Homo sapiens KLF3 (Krueppel-like factor 3)

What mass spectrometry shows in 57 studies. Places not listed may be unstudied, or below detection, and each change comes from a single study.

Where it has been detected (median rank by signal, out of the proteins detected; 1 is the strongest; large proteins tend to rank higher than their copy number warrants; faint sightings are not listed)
• colon organoids  #1400 of 6800 (1 study)
• K562 cells  #3600 of 6900 (3 studies, 2500 to 4500)
• HEK293T cells  #4200 of 8500 (3 studies, 3400 to 4700)
• neutrophils  #3300 of 5000 (1 study)
• KYSE-270 cells  #4400 of 8300 (1 study)
• HEK293 cells  #4300 of 7700 (3 studies, 390 to 4800)
• LS180 cells  #5600 of 11000 (1 study)
• H460 cells  #4400 of 6500 (1 study)
• KM12 cells  #4500 of 6700 (1 study)
• iPSC-derived retinal pigment epithelium  #4900 of 7600 (1 study)
• SU.86.86 cells  #5100 of 7900 (1 study)
• HT-29 cells  #5500 of 9100 (3 studies, 4800 to 5900)
• HepG2 cells  #5000 of 7300 (1 study)
• prostate cancer cells  #6100 of 9600 (1 study)
• Huh7 cells  #6300 of 9100 (2 studies, 5100 to 7400)
• MDA-MB-468 cells  #7000 of 11000 (1 study)
• iPSC-derived cardiomyocytes  #7300 of 11000 (1 study)

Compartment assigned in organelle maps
• nucleus  NCI-H1568 cells, NCI-H1975 cells, NCI-H727 cells, HEK293 cells
• nucleosol  HCC827 cells, MCF7 cells, NCI-H322 cells

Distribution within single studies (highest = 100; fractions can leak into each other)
• CAL-51 cells 100, HCC1419 cells 83, HCC1143 cells 74, SUM149PT cells 68, down to T47D cells 31
• SUM185PE cells 100, HCC1937 cells 66, MDA-MB-453 cells 61, MDA-MB-468 cells 55, down to MDA-MB-231 cells 37
• HPB-ALL cells 100, COG-LL-332h cells 96, MHH-CALL-3 cells 89, RPMI-8402 cells 82, down to MOLT-16 cells 16
• fractions of neural stem cells: nucleus 100, whole 42, cytosol 11

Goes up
• cultured human cells (FamC set); Torin plus ATR inhibitor vs Torin alone: 1.3× (n=4)
• embryoid bodies differentiated from human H9 embryonic stem cells vs human H9 embryonic stem cells; embryoid body differentiation vs undifferentiated stem cells: 2× (n=3)
• embryoid bodies differentiated from human HS980 embryonic stem cells vs human HS980 embryonic stem cells; embryoid body differentiation vs undifferentiated stem cells: 2× (n=3)
• human HEK293T cells; chronic heat stress 39 °C for 1 day vs 37 °C, wild type: 2.2× (n=3)
• human HEK293T cells; cysteine-free medium vs complete medium (24 h): 1.7× (n=4)
• human HFFF-TERT fibroblasts; MG132 (from 2 h after infection) vs no MG132, in vaccinia virus infection at 12 h: 4.2× (n=3)
• human HMC3 microglial cells; Torin2 (24 h) vs DMSO: 3.5× (n=3)
• human HT-1080 cells; NCGC-6782 (1 µM, 24 h) vs DMSO: 3× (n=4)
• cultured human umbilical vein endothelial cells; interferon gamma vs untreated: 2.2× (n=3)
• human IMR90 lung fibroblasts; 8 uM Bortezomib (4 h) vs untreated, senescent cells: 1.5× (n=4)
• human iPSC-derived cells carrying doxycycline-inducible NGN2, cultured feeder-free; day 7 of neuronal induction vs undifferentiated iPSCs: 2.1× (n=3)
• human K562 cells stably transduced with a lentiviral vector; LIN28A overexpression vs empty vector: 1.5× (n=3)
• human MM.1S multiple myeloma cells; E14 (1 µM, 18 h) vs DMSO: 2.7× (n=4)
• human PaTu-8902 pancreatic cancer cells; 500 nM brequinar (7 days) vs DMSO: 1.4× (n=3)
• human PC-3 prostate cancer cells; β-boswellic acid (50 µM, 48 h) vs untreated: 1.9× (n=3)

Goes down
• primary B cells isolated from human peripheral blood and cultured; EBV infection (2 days) vs uninfected: 2.2× (n=3)
• primary B cells isolated from human peripheral blood and cultured; EBV infection (4 days) vs uninfected: 2.9× (n=3)
• primary B cells isolated from human peripheral blood and cultured; EBV infection (7 days) vs uninfected: 3.3× (n=3)
• primary B cells isolated from human peripheral blood and cultured; EBV infection (14 days) vs uninfected: 4× (n=3)
• primary B cells isolated from human peripheral blood and cultured; EBV infection (28 days) vs uninfected: 3.9× (n=3)
• human HCC827 lung adenocarcinoma cells; gefitinib-resistant HCC827/GR vs parental HCC827: quantified only in HCC827 parental (n=3)
• human HepG2 hepatoma cells; acetaminophen plus interleukin-6 vs interleukin-6 alone: 2.1× (n=3)
• human HepG2 hepatoma cells; diclofenac plus interleukin-6 vs interleukin-6 alone: 2.4× (n=3)
• human HepG2 hepatoma cells; acetaminophen vs DMSO vehicle: 2.6× (n=3)
• human HepG2 hepatoma cells; diclofenac vs DMSO vehicle: 1.7× (n=3)
• human Huh7 hepatoma cells; MERS-CoV infection (24 h) vs mock: 1.5× (n=3)
• human IMR90 lung fibroblasts; replicative senescence vs proliferative: 1.6× (n=4)
• human KOLF2.1J iPSCs differentiated into neurons in culture; day 14 of neuronal differentiation vs undifferentiated iPSCs: quantified only in day 0 (n=5)
• human KOLF2.1J iPSCs differentiated into neurons in culture; day 21 of neuronal differentiation vs undifferentiated iPSCs: 4.1× (n=5)
• human NCI-H660 cells; compound T (48 h) vs DMSO: 1.5× (n=3)
• PMA-differentiated human THP-1 macrophages; MVA infection (4 h) vs mock-infected (4 h): 2.1× (n=2)
• PMA-differentiated human THP-1 macrophages; MVA infection (12 h) vs mock-infected (12 h): 5.4× (n=2)
• PMA-differentiated human THP-1 macrophages; MVA infection with cytosine arabinoside (12 h) vs mock-infected (12 h): 4.7× (n=2)

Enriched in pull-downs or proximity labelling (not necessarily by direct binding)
• neutravidin pull-downs of biotinylated proteins from human NB4 cells expressing BirA ligase; C/EBPα p30-BirA vs BirA alone: quantified only in p30-BirA (n=4)

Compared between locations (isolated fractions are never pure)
• Homo sapiens CD4+ T cells; nucleus vs cytosol, resting cells: 5.8× higher (n=3)
• human neural stem cells; nucleus vs whole cell input: 2.2× higher (n=4)
• human neural stem cells; nucleus vs cytosol: 8.3× higher (n=4)

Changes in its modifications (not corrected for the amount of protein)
• S101 phosphorylation (P57682): human cardiac myocytes (HCM) in culture; 10% serum (10 min) vs untreated: 350× lower (n=4)
• S108 phosphorylation (P57682): human HaCaT cells; 10% serum (10 min) vs untreated: 2.2× lower (n=4)
• S250 phosphorylation (P57682): human PANC-1 pancreatic carcinoma cells; vvDD-IL2 vaccinia virus infection vs mock: 1.5× lower (n=4)
• S250 phosphorylation (P57682): human retinal pigment epithelial cells; okadaic acid vs untreated: 1.7× lower (n=3)
• S250 phosphorylation (P57682): human RPE-1 retinal pigment epithelial cells; DYRK1A(WT)-SFB overexpression vs parental: 1.6× lower (n=4)
• S250 phosphorylation (P57682): human RPE-1 retinal pigment epithelial cells; kinase-dead DYRK1A(K188R)-SFB vs wild-type DYRK1A-SFB overexpression: 1.4× higher (n=4)
• S250 phosphorylation (P57682): human pluripotent stem cells differentiating into cerebral organoids; 4 days vs 0 min of differentiation: 1.7× higher (n=4)
• S250 phosphorylation (P57682): human pluripotent stem cells differentiating into cerebral organoids; 8 days vs 0 min of differentiation: 1.5× higher (n=4)
• S71 phosphorylation (P57682): human pluripotent stem cells differentiating into cerebral organoids; 4 days vs 0 min of differentiation: 1.6× higher (n=4)
• S71 phosphorylation (P57682): human pluripotent stem cells differentiating into cerebral organoids; 8 days vs 0 min of differentiation: 1.8× higher (n=4)
• S71 phosphorylation (P57682): human SW837 colorectal cancer cells; MRTX1257 (72 h) vs DMSO: 1.6× higher (n=4)
• S74 phosphorylation (P57682): human HaCaT cells; 10% serum (10 min) vs untreated: 2.7× lower (n=4)
• S78 phosphorylation (P57682): human RPE-1 retinal pigment epithelial cells; DYRK1A(WT)-SFB overexpression vs parental: 2.2× lower (n=4)
• S78 phosphorylation (P57682): human RPE-1 retinal pigment epithelial cells; kinase-dead DYRK1A(K188R)-SFB vs wild-type DYRK1A-SFB overexpression: 2× higher (n=4)
• S92 phosphorylation (P57682): human 5637 bladder cancer cells; hypoxia and glucose deprivation vs normoxia and glucose-replete: 1.9× lower (n=3)
• S92 phosphorylation (P57682): human OVCAR5 ovarian cancer cells; cisplatin for 24 h vs untreated, V5 control cells: 2.8× higher (n=4)
• S92 phosphorylation (P57682): human OVCAR5 ovarian cancer cells; cisplatin for 24 h vs untreated, V5-CT45 cells: 2.3× higher (n=4)
• S92 phosphorylation (P57682): human PANC-1 pancreatic carcinoma cells; vvDD-IL2 vaccinia virus infection vs mock: 1.3× lower (n=4)
• S92 phosphorylation (P57682): human pluripotent stem cells differentiating into cerebral organoids; 4 days vs 0 min of differentiation: 1.7× higher (n=4)
• S92 phosphorylation (P57682): human pluripotent stem cells differentiating into cerebral organoids; 8 days vs 0 min of differentiation: 1.7× higher (n=4)
• S96 phosphorylation (P57682): human ML-1 cells; 10% serum (10 min) vs untreated: 34× lower (n=4)
• T253 phosphorylation (P57682): human pluripotent stem cells differentiating into cerebral organoids; 4 days vs 0 min of differentiation: 1.7× higher (n=4)
• T253 phosphorylation (P57682): human pluripotent stem cells differentiating into cerebral organoids; 8 days vs 0 min of differentiation: 1.5× higher (n=4)